## PRKAR2A cAMP-dependent protein kinase type II-alpha regulatory subunit in Bos taurus

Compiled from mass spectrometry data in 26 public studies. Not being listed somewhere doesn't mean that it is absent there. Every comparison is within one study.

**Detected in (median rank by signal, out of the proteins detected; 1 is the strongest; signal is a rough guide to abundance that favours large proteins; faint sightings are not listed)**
* submandibular gland: no. 140 of 3100 (1 study)
* sperm: no. 130 of 1700 (3 studies, 110 to 160)
* kidney: no. 260 of 5200 (1 study)
* testis: no. 510 of 4400 (1 study)
* rumen epithelium: no. 660 of 3000 (1 study)
* corpus luteum: no. 540 of 1700 (1 study)
* arcuate nucleus: no. 940 of 4300 (1 study)
* skeletal muscle: no. 480 of 940 (1 study)
* vitreous humor: no. 560 of 1200 (1 study)
* longissimus thoracis muscle: no. 420 of 600 (1 study)
* anterior pituitary: no. 1200 of 3800 (1 study)
* blastocyst: no. 960 of 2200 (2 studies, 840 to 1100)
* myoblasts: no. 1500 of 4800 (1 study)
* embryo: no. 940 of 1700 (1 study)
* cumulus cells: no. 1100 of 2100 (1 study)
* granulosa cells: no. 1600 of 4100 (1 study)
* 8-12 cell embryo: no. 1100 of 1600 (1 study)
* endometrial epithelial cells: no. 1100 of 1700 (1 study)
* MDBK cells (Bos taurus with Caprine alphaherpesvirus 1): no. 1600 of 3100 (1 study)
* MDBK cells: no. 1600 of 3100 (1 study)

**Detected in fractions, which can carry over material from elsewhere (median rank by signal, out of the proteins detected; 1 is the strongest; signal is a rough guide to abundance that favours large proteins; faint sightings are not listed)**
* uterine fluid, extracellular vesicles: no. 230 of 1600 (2 studies, 120 to 340)
* ovarian medulla, decellularized extracellular matrix: no. 460 of 2200 (1 study)
* seminal plasma, extracellular vesicles: no. 410 of 1800 (1 study)
* heart, mitochondria: no. 630 of 3500 (1 study)
* endometrium, decellularized extracellular matrix: no. 500 of 1900 (1 study)
* oviduct, decellularized extracellular matrix: no. 680 of 2500 (1 study)

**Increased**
* heat inactivation after EV depletion vs heat inactivation before EV depletion — small extracellular vesicles isolated by ultracentrifugation from foetal bovine serum — 2.1× (n=3)